# SPON1 (Spondin-1) in Sus scrofa

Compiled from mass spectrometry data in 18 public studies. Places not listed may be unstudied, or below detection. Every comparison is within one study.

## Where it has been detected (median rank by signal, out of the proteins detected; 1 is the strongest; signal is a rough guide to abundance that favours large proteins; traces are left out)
  artery	no. 240 of 2100 (1 study)
  cerebrospinal fluid	no. 220 of 740 (1 study)
  blood plasma	no. 620 of 1000 (1 study)
  endometrium	no. 1400 of 5100 (1 study)
  heart	no. 1100 of 2400 (1 study)
  left atrium	no. 1700 of 5200 (1 study)
  heart	no. 940 of 1400 (1 study)
  lung	no. 1800 of 4600 (1 study)
  heart left ventricle	no. 1600 of 3500 (1 study)
  lung	no. 1800 of 4200 (2 studies, 1100 to 2600)
  ileum	no. 1700 of 3300 (1 study)
  granulosa cells	no. 1700 of 3100 (1 study)
  proximal colon	no. 1800 of 3500 (1 study)
  right atrium	no. 2200 of 5200 (1 study)
  distal colon	no. 1800 of 3200 (1 study)
  lung lower lobe	no. 2100 of 3200 (1 study)
  pancreas	no. 3100 of 6500 (2 studies, 2500 to 3700)
  left ventricle	no. 2900 of 5000 (1 study)
  right ventricle	no. 2900 of 5000 (1 study)
  cerebral cortex	no. 2900 of 4600 (1 study)
  liver	no. 3400 of 5600 (1 study)
  caudate nucleus	no. 3200 of 5100 (1 study)

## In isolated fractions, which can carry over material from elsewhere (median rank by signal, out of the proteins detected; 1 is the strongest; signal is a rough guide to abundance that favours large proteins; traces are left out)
  artery, decellularized extracellular matrix	no. 500 of 2400 (1 study)

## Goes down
  6 months vs 0 months old, large-body Lijiang pigs, in longissimus dorsi muscle of large-body Lijiang pigs: 2.7-fold (n=3)
  6 months vs 0 months old, small-body Lijiang pigs, in longissimus dorsi muscle of small-body Lijiang pigs: 2.8-fold (n=3)